**Chlorocebus sabaeus Protein kinase N1 (PKN1)**

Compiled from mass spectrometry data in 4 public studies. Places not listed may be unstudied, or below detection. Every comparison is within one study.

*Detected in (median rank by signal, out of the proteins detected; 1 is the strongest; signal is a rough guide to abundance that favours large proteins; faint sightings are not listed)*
• Vero E6 cells; #1900 of 5100 (2 studies, 1100 to 2700)
• Vero E6 cells (Chlorocebus sabaeus with Severe acute respiratory syndrome coronavirus 2); #2700 of 4400 (3 studies, 2600 to 2700)
• COS-7 cells; #4000 of 7900 (1 study)